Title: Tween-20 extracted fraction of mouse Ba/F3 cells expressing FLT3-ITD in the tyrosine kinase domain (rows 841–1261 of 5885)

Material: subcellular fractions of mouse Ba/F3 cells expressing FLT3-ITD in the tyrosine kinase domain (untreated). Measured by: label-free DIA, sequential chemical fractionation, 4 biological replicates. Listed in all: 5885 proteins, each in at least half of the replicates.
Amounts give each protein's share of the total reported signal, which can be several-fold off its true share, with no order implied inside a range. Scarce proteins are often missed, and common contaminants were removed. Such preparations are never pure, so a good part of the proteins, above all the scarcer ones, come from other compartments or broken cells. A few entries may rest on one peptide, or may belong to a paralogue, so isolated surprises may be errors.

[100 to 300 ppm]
Aars; Abce1 (ATP-binding cassette sub-family E member 1); Abhd1 (Protein ABHD1); Abhd10 (Palmitoyl-protein thioesterase ABHD10, mitochondrial); Acad8 (Isobutyryl-CoA dehydrogenase, mitochondrial); Acin1 (Apoptotic chromatin condensation inducer in the nucleus); Acly (ATP-citrate synthase); Acot9 (Acyl-coenzyme A thioesterase 9, mitochondrial); Acsl3 (Fatty acid CoA ligase Acsl3); Adam17 (Disintegrin and metalloproteinase domain-containing protein 17); Adh5 (Alcohol dehydrogenase class-3); Adss; Ahcy (Adenosylhomocysteinase); Ahsa1 (Activator of 90 kDa heat shock protein ATPase homolog 1); Aldh3a2 (Aldehyde dehydrogenase family 3 member A2); Anp32e (Acidic leucine-rich nuclear phosphoprotein 32 family member E); Anxa3 (Annexin A3); Anxa4 (Annexin A4); Anxa7 (Annexin A7); Aprt (Adenine phosphoribosyltransferase); Arfrp1 (ADP-ribosylation factor-related protein 1); Arhgef1 (Rho guanine nucleotide exchange factor 1); Arl2 (ADP-ribosylation factor-like protein 2); Asb6 (Ankyrin repeat and SOCS box protein 6); Atp2a2 (Sarcoplasmic/endoplasmic reticulum calcium ATPase 2); Atp2a3 (Sarcoplasmic/endoplasmic reticulum calcium ATPase 3); Atp5f1d (ATP synthase F(1) complex subunit delta, mitochondrial); Atp6v0d1 (V-type proton ATPase subunit d 1); Atp6v1b2 (V-type proton ATPase subunit B, brain isoform); Atp6v1e1 (V-type proton ATPase subunit E 1).
Atpaf2 (ATP synthase mitochondrial F1 complex assembly factor 2); Bad (Bcl2-associated agonist of cell death); Bax (Apoptosis regulator BAX); Bcap31 (B-cell receptor-associated protein 31); Bcl2l13 (Bcl-2-like protein 13); Bicra (BRD4-interacting chromatin-remodeling complex-associated protein); Blmh (Bleomycin hydrolase); Bub3 (Mitotic checkpoint protein BUB3); Capza2 (F-actin-capping protein subunit alpha-2); Cbln4 (Cerebellin-4); Cbx5 (Chromobox protein homolog 5); Cct7 (T-complex protein 1 subunit eta); Chtf8 (Chromosome transmission fidelity protein 8 homolog); Cisd2 (CDGSH iron-sulfur domain-containing protein 2); Clip2 (CAP-Gly domain-containing linker protein 2); Cmpk1 (UMP-CMP kinase); Coa7 (Cytochrome c oxidase assembly factor 7); Copg2 (Coatomer subunit gamma-2); Coq9 (Ubiquinone biosynthesis protein COQ9, mitochondrial); Cox5a (Cytochrome c oxidase subunit 5A, mitochondrial); Crtap (Cartilage-associated protein); Cse1l (Exportin-2); Csf2rb (Cytokine receptor common subunit beta); Csnk2a1 (Casein kinase II subunit alpha); Cstf2 (Cleavage stimulation factor subunit 2); Ctbp1 (C-terminal-binding protein 1); Cuta (Protein CutA); Cyp51a1 (Lanosterol 14-alpha demethylase); Dbi (Acyl-CoA-binding protein); Dctn2 (Dynactin subunit 2).
Ddb1 (DNA damage-binding protein 1); Ddx17 (Probable ATP-dependent RNA helicase DDX17); Ddx46 (Probable ATP-dependent RNA helicase DDX46); Ddx6 (Probable ATP-dependent RNA helicase DDX6); Dglucy (D-glutamate cyclase, mitochondrial); Dguok (Deoxyguanosine kinase, mitochondrial); Dhrsx (Polyprenol dehydrogenase); Dlat (Dihydrolipoyllysine-residue acetyltransferase component of pyruvate dehydrogenase complex, mitochondrial); Dlg1 (Disks large homolog 1); Dpysl2 (Dihydropyrimidinase-related protein 2); Dr1 (Protein Dr1); Dtymk (Thymidylate kinase); Dut (Deoxyuridine 5'-triphosphate nucleotidohydrolase); Edem2 (ER degradation-enhancing alpha-mannosidase-like protein 2); Edem3 (ER degradation-enhancing alpha-mannosidase-like protein 3); Eftud2 (116 kDa U5 small nuclear ribonucleoprotein component); Egfl7 (Epidermal growth factor-like protein 7); Eif2s1 (Eukaryotic translation initiation factor 2 subunit 1); Eif3b (Eukaryotic translation initiation factor 3 subunit B); Eif3c (Eukaryotic translation initiation factor 3 subunit C); Eif3d (Eukaryotic translation initiation factor 3 subunit D); Eif3e (Eukaryotic translation initiation factor 3 subunit E); Eif3g (Eukaryotic translation initiation factor 3 subunit G); Eif3i (Eukaryotic translation initiation factor 3 subunit I); Epb41 (Protein 4.1); Ermp1 (Endoplasmic reticulum metallopeptidase 1); Esd (S-formylglutathione hydrolase); Fam107b (Protein FAM107B); Fam114a2 (Protein FAM114A2); Fasn (Fatty acid synthase).
Fcer1g (High affinity immunoglobulin epsilon receptor subunit gamma); Fdx1 (Adrenodoxin, mitochondrial); Fdx2 (Ferredoxin-2, mitochondrial); Fkbp8 (Peptidyl-prolyl cis-trans isomerase FKBP8); Fmnl1 (Formin-like protein 1); Gart (Trifunctional purine biosynthetic protein adenosine-3); Gcc2 (GRIP and coiled-coil domain-containing protein 2); Gla (Alpha-galactosidase A); Glg1 (Golgi apparatus protein 1); Glmp (Glycosylated lysosomal membrane protein); Grhpr (Glyoxylate reductase/hydroxypyruvate reductase); Grpel2 (GrpE protein homolog 2, mitochondrial); Gstp1 (Glutathione S-transferase P 1); Hdhd5 (Haloacid dehalogenase-like hydrolase domain-containing 5); Hint3 (Adenosine 5'-monophosphoramidase HINT3); Hist1h1b; Hmgn5 (High mobility group nucleosome-binding domain-containing protein 5); Hnrnpul1 (Heterogeneous nuclear ribonucleoprotein U-like protein 1); Hscb (Iron-sulfur cluster co-chaperone protein HscB); Hsdl2 (Hydroxysteroid dehydrogenase-like protein 2); Hsph1 (Heat shock protein 105 kDa); Impdh2 (Inosine-5'-monophosphate dehydrogenase 2); Isca2 (Iron-sulfur cluster assembly 2 homolog, mitochondrial); Iscu (Iron-sulfur cluster assembly enzyme ISCU); Isoc2a (Isochorismatase domain-containing protein 2A); Itfg2 (KICSTOR complex protein ITFG2); Itgb2 (Integrin beta-2); Kpna3 (Importin subunit alpha-4); Lamc1 (Laminin subunit gamma-1); Lman1 (Protein ERGIC-53).
Lmnb2 (Lamin-B2); Lsm4 (U6 snRNA-associated Sm-like protein LSm4); Lsm7 (U6 snRNA-associated Sm-like protein LSm7); Lsm8 (U6 snRNA-associated Sm-like protein LSm8); Luc7l2 (Putative RNA-binding protein Luc7-like 2); Lyn (Tyrosine-protein kinase Lyn); Lypla1 (Acyl-protein thioesterase 1); Mapk15 (Mitogen-activated protein kinase 15); Mat2a (S-adenosylmethionine synthase isoform type-2); Mcts1 (Malignant T-cell-amplified sequence 1); Mettl7a1; Mien1 (Migration and invasion enhancer 1); Mmut (Methylmalonyl-CoA mutase, mitochondrial); Mocs3 (Adenylyltransferase and sulfurtransferase MOCS3); Mtap (S-methyl-5'-thioadenosine phosphorylase); Mtx1 (Metaxin-1); Nars; Nedd8 (Ubiquitin-like protein NEDD8); Nipsnap2 (Protein NipSnap homolog 2); Nme1 (Nucleoside diphosphate kinase A); Nme3 (Nucleoside diphosphate kinase 3); Nudc (Nuclear migration protein nudC); Nudt19 (Acyl-coenzyme A diphosphatase NUDT19); Nudt5 (ADP-sugar pyrophosphatase); Ogdh (2-oxoglutarate dehydrogenase complex component E1); Osbp (Oxysterol-binding protein 1); Pabpc1 (Polyadenylate-binding protein 1); Pabpc4; Palm (Paralemmin-1); Paox (Peroxisomal N(1)-acetyl-spermine/spermidine oxidase).
Pccb (Propionyl-CoA carboxylase beta chain, mitochondrial); Pdcd6 (Programmed cell death protein 6); Pdcd6ip (Programmed cell death 6-interacting protein); Pdhb (Pyruvate dehydrogenase E1 component subunit beta, mitochondrial); Pfkl (ATP-dependent 6-phosphofructokinase, liver type); Phf5a (PHD finger-like domain-containing protein 5A); Plpbp (Pyridoxal phosphate homeostasis protein); Plscr1 (Phospholipid scramblase 1); Ppp1ca (Serine/threonine-protein phosphatase PP1-alpha catalytic subunit); Ppp3ca (Protein phosphatase 3 catalytic subunit alpha); Praf2 (PRA1 family protein 2); Prdx2 (Peroxiredoxin-2); Prmt1 (Protein arginine N-methyltransferase 1); Prodh (Proline dehydrogenase 1, mitochondrial); Prpf31 (U4/U6 small nuclear ribonucleoprotein Prp31); Prpf8 (Pre-mRNA-processing-splicing factor 8); Psma2 (Proteasome subunit alpha type-2); Psma5 (Proteasome subunit alpha type-5); Psma6 (Proteasome subunit alpha type-6); Psmb2 (Proteasome subunit beta type-2); Psmb4 (Proteasome subunit beta type-4); Psmb6 (Proteasome subunit beta type-6); Psmc2 (26S proteasome regulatory subunit 7); Psmc3 (26S proteasome regulatory subunit 6A); Psmc5 (26S proteasome regulatory subunit 8); Psmd4 (26S proteasome non-ATPase regulatory subunit 4); Ptges2 (Prostaglandin E synthase 2); Ptpa (Serine/threonine-protein phosphatase 2A activator); Ptpre (Receptor-type tyrosine-protein phosphatase epsilon); Pycr2 (Pyrroline-5-carboxylate reductase 2).
Rac1 (Ras-related C3 botulinum toxin substrate 1); Rad23b (UV excision repair protein RAD23 homolog B); Rbbp7 (Histone-binding protein RBBP7); Rbm14 (RNA-binding protein 14); Rbpms (RNA-binding protein with multiple splicing); Rdx (Radixin); Retreg3 (Reticulophagy regulator 3); Rexo2 (Oligoribonuclease, mitochondrial); Rnf126 (E3 ubiquitin-protein ligase RNF126); Rpl10 (Large ribosomal subunit protein uL16); Rpl18a (Large ribosomal subunit protein eL20); Rpl24 (Large ribosomal subunit protein eL24); Rpl32 (Large ribosomal subunit protein eL32); Rpl35a (Large ribosomal subunit protein eL33); Rpl9 (Large ribosomal subunit protein uL6); Rpn2 (Dolichyl-diphosphooligosaccharide--protein glycosyltransferase subunit 2); Rps10 (Small ribosomal subunit protein eS10); Rps21 (Small ribosomal subunit protein eS21); Rps24 (Small ribosomal subunit protein eS24); Rps27 (Small ribosomal subunit protein eS27); Rsu1 (Ras suppressor protein 1); Rttn (Rotatin); Sar1b (Small COPII coat GTPase SAR1B); Sec22b (Vesicle-trafficking protein SEC22b); Sec61g (Protein transport protein Sec61 subunit gamma); Sep-01; Sep-11; Serbp1 (SERPINE1 mRNA-binding protein 1); Sf3a1 (Splicing factor 3A subunit 1); Sf3a3 (Splicing factor 3A subunit 3).
Sf3b6 (Splicing factor 3B subunit 6); Sh3bgrl (Adapter Sh3bgrl); Sirt2 (NAD-dependent protein deacetylase sirtuin-2); Skp1 (S-phase kinase-associated protein 1); Slc39a8 (Metal cation symporter ZIP8); Slc7a1 (High affinity cationic amino acid transporter 1); Slc7a5 (Large neutral amino acids transporter small subunit 1); Snd1 (Staphylococcal nuclease domain-containing protein 1); Snrnp200 (U5 small nuclear ribonucleoprotein 200 kDa helicase); Snrpa (U1 small nuclear ribonucleoprotein A); Snrpb2 (U2 small nuclear ribonucleoprotein B''); Snrpd1 (Small nuclear ribonucleoprotein Sm D1); Snu13 (NHP2-like protein 1); Snx12 (Sorting nexin-12); Spcs3 (Signal peptidase complex subunit 3); Spg21 (Maspardin); Spn (Leukosialin); Spr (Sepiapterin reductase); Sptan1 (Spectrin alpha chain, non-erythrocytic 1); Sqle (Squalene monooxygenase); Srp14 (Signal recognition particle 14 kDa protein); Srsf4 (Serine/arginine-rich splicing factor 4); Ssbp1 (Single-stranded DNA-binding protein, mitochondrial); Stfa1 (Stefin-1); Strap (Serine-threonine kinase receptor-associated protein); Stx12 (Syntaxin-12); Sugt1 (Protein SGT1 homolog); Tacc1 (Transforming acidic coiled-coil-containing protein 1); Tax1bp1 (Tax1-binding protein 1 homolog); Tbca (Tubulin-specific chaperone A).
Tcea1 (Transcription elongation factor A protein 1); Tmed10 (Transmembrane emp24 domain-containing protein 10); Tmed9 (Transmembrane emp24 domain-containing protein 9); Tmem33 (Transmembrane protein 33); Tmem68 (DGAT1/2-independent enzyme synthesizing storage lipids); Tmpo; Tnfaip8 (Tumor necrosis factor alpha-induced protein 8); Tpm3 (Tropomyosin alpha-3 chain); Tra2a (Transformer-2 protein homolog alpha); Trip11; Trnt1 (CCA tRNA nucleotidyltransferase 1, mitochondrial); Tubb6 (Tubulin beta-6 chain); Txnip (Thioredoxin-interacting protein); Txnl1 (Thioredoxin-like protein 1); Ube2k (Ubiquitin-conjugating enzyme E2 K); Ubqln2 (Ubiquilin-2); Uso1 (General vesicular transport factor p115); Usp14 (Ubiquitin carboxyl-terminal hydrolase 14); Was (Actin nucleation-promoting factor WAS); Wbp11 (WW domain-binding protein 11); Ywhaq (14-3-3 protein theta).

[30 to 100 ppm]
Aars2 (Alanine--tRNA ligase, mitochondrial); Abcc1 (Multidrug resistance-associated protein 1); Abcc4 (ATP-binding cassette sub-family C member 4); Abhd11 (sn-1-specific diacylglycerol lipase ABHD11); Acsf3 (Malonate--CoA ligase ACSF3, mitochondrial); Actl6a (Actin-like protein 6A); Actn4 (Alpha-actinin-4); Acyp1 (Acylphosphatase-1); Aimp1 (Aminoacyl tRNA synthase complex-interacting multifunctional protein 1); Aldh4a1 (Delta-1-pyrroline-5-carboxylate dehydrogenase, mitochondrial); Anxa11 (Annexin A11); Arfgap2 (ADP-ribosylation factor GTPase-activating protein 2); Arpc5l (Actin-related protein 2/3 complex subunit 5-like protein); Asf1b (Histone chaperone ASF1B); Atp5me (ATP synthase F(0) complex subunit e, mitochondrial); Atp6v1f (V-type proton ATPase subunit F).
Atxn2l (Ataxin-2-like protein); B4galnt1 (Beta-1,4 N-acetylgalactosaminyltransferase 1); Bag6 (Large proline-rich protein BAG6); C1rl (Complement C1r subcomponent-like protein); Calr4; Ccdc22 (Coiled-coil domain-containing protein 22); Cd48 (CD48 antigen); Cdca3 (Cell division cycle-associated protein 3); Celf1 (CUGBP Elav-like family member 1); Chmp4b (Charged multivesicular body protein 4b); Chmp6 (Charged multivesicular body protein 6); Chp1 (Calcineurin B homologous protein 1); Clpb (Mitochondrial disaggregase); Cnn2 (Calponin-2); Coasy (Bifunctional coenzyme A synthase); Commd3 (COMM domain-containing protein 3).
Csnk2b (Casein kinase II subunit beta); Cyp11a1 (Cholesterol side-chain cleavage enzyme, mitochondrial); D2hgdh (D-2-hydroxyglutarate dehydrogenase, mitochondrial); Dap3 (Small ribosomal subunit protein mS29); Ddx1 (ATP-dependent RNA helicase DDX1); Ddx21 (Nucleolar RNA helicase 2); Dhfr (Dihydrofolate reductase); Dnaja3 (DnaJ homolog subfamily A member 3, mitochondrial); Dnm2 (Dynamin-2); Eif3k (Eukaryotic translation initiation factor 3 subunit K); Eif3l (Eukaryotic translation initiation factor 3 subunit L); Eif3m (Eukaryotic translation initiation factor 3 subunit M); Eif6 (Eukaryotic translation initiation factor 6); Eno3 (Beta-enolase); Fads1 (Acyl-CoA (8-3)-desaturase); Fip1l1 (Pre-mRNA 3'-end-processing factor FIP1).
Fnbp1 (Formin-binding protein 1); Fuca2 (Plasma alpha-L-fucosidase); Fut8 (Alpha-(1,6)-fucosyltransferase); Gak (Cyclin-G-associated kinase); Glo1 (Lactoylglutathione lyase); Gm2a (Ganglioside GM2 activator); Gns (N-acetylglucosamine-6-sulfatase); Got1 (Aspartate aminotransferase, cytoplasmic); Guk1 (Guanylate kinase); Gypc (Glycophorin-C); Hnrnpll (Heterogeneous nuclear ribonucleoprotein L-like); Hsd17b12 (Very-long-chain 3-oxoacyl-CoA reductase); Icam2 (Intercellular adhesion molecule 2); Idi1 (Isopentenyl-diphosphate Delta-isomerase 1); Impa1 (Inositol monophosphatase 1); Ipo5 (Importin-5).
Itgal (Integrin alpha-L); Itm2b (Integral membrane protein 2B); Jmjd8 (JmjC domain-containing protein 8); Kdm1a (Lysine-specific histone demethylase 1A); Lamtor1 (Ragulator complex protein LAMTOR1); Lasp1 (LIM and SH3 domain protein 1); Lias (Lipoyl synthase, mitochondrial); Lin7c (Protein lin-7 homolog C); Lsm6 (U6 snRNA-associated Sm-like protein LSm6); Lyrm4 (LYR motif-containing protein 4); Mad2l1 (Mitotic spindle assembly checkpoint protein MAD2A); Mcl1 (Induced myeloid leukemia cell differentiation protein Mcl-1 homolog); Mpp1 (55 kDa erythrocyte membrane protein); Msh6 (DNA mismatch repair protein Msh6); Mthfd1 (C-1-tetrahydrofolate synthase, cytoplasmic); Naxd (ATP-dependent (S)-NAD(P)H-hydrate dehydratase).
Ncbp1 (Nuclear cap-binding protein subunit 1); Ncbp2 (Nuclear cap-binding protein subunit 2); Ndufs3 (NADH dehydrogenase [ubiquinone] iron-sulfur protein 3, mitochondrial); Nfs1 (Cysteine desulfurase); Nipsnap3b (Protein NipSnap homolog 3B); Nit2 (Omega-amidase NIT2); Nomo1 (BOS complex subunit NOMO1); Npepps (Puromycin-sensitive aminopeptidase); Nras (GTPase NRas); Nucks1 (Nuclear ubiquitous casein and cyclin-dependent kinase substrate 1); Nup35 (Nucleoporin NUP35); Nup62 (Nuclear pore glycoprotein p62); Nup93 (Nuclear pore complex protein Nup93); Odf2l (Protein BCAP); Ogt (UDP-N-acetylglucosamine--peptide N-acetylglucosaminyltransferase 110 kDa subunit); Otub1 (Ubiquitin thioesterase OTUB1).
Parvg (Gamma-parvin); Pcmt1 (Protein-L-isoaspartate(D-aspartate) O-methyltransferase); Pdcd10 (Programmed cell death protein 10); Pdp2 ([Pyruvate dehydrogenase [acetyl-transferring]]-phosphatase 2, mitochondrial); Pin1 (Peptidyl-prolyl cis-trans isomerase NIMA-interacting 1); Plin3 (Perilipin-3); Pml (Protein PML); Pol; Ppil1 (Peptidyl-prolyl cis-trans isomerase-like 1); Prg2 (Bone marrow proteoglycan); Psmb3 (Proteasome subunit beta type-3); Psmb7 (Proteasome subunit beta type-7); Psmc1 (26S proteasome regulatory subunit 4); Psmd11 (26S proteasome non-ATPase regulatory subunit 11); Psmd7 (26S proteasome non-ATPase regulatory subunit 7); Qdpr (Dihydropteridine reductase).
Qki (KH domain-containing RNA-binding protein QKI); Rab38 (Ras-related protein Rab-38); Rab5b (Ras-related protein Rab-5B); Rabl3 (Rab-like protein 3); Rps15 (Small ribosomal subunit protein uS19); Rps23 (Small ribosomal subunit protein uS12); Rtcb (RNA-splicing ligase RtcB homolog); S100a6 (Protein S100-A6); Samsn1 (SAM domain-containing protein SAMSN-1); Sap18 (Histone deacetylase complex subunit SAP18); Sar1a (Small COPII coat GTPase SAR1A); Sars2 (Serine--tRNA ligase, mitochondrial); Sdcbp (Syntenin-1); Sec31a (Protein transport protein Sec31A); Selenbp1 (Methanethiol oxidase); Sf3b4 (Splicing factor 3B subunit 4).
Sgta (Small glutamine-rich tetratricopeptide repeat-containing protein alpha); Sh3glb1 (Endophilin-B1); Slc22a3 (Solute carrier family 22 member 3); Snf8 (Vacuolar-sorting protein SNF8); Snrnp40 (U5 small nuclear ribonucleoprotein 40 kDa protein); Spryd4 (SPRY domain-containing protein 4); Sri (Sorcin); Srp9 (Signal recognition particle 9 kDa protein); Ssr4 (Translocon-associated protein subunit delta); Stk26 (Serine/threonine-protein kinase 26); Stx4 (Syntaxin-4); Stx7 (Syntaxin-7); Tex264 (Testis-expressed protein 264 homolog); Thrap3 (Thyroid hormone receptor-associated protein 3); Tmed5 (Transmembrane emp24 domain-containing protein 5); Tmem165 (Putative divalent cation/proton antiporter TMEM165).
Tnpo1 (Transportin-1); Tpm1 (Tropomyosin alpha-1 chain); Txndc11 (Thioredoxin domain-containing protein 11); Txnrd2 (Thioredoxin reductase 2, mitochondrial); Ubap2l (Ubiquitin-associated protein 2-like); Ubqln4 (Ubiquilin-4); Uchl3 (Ubiquitin carboxyl-terminal hydrolase isozyme L3); Ufsp2 (Ufm1-specific protease 2); Upf1 (Regulator of nonsense transcripts 1); Uqcrc2 (Cytochrome b-c1 complex subunit 2, mitochondrial); Vps25 (Vacuolar protein-sorting-associated protein 25); Wars; Wwox (WW domain-containing oxidoreductase); Xpo4 (Exportin-4); Xrn2 (5'-3' exoribonuclease 2); Ybx3 (Y-box-binding protein 3).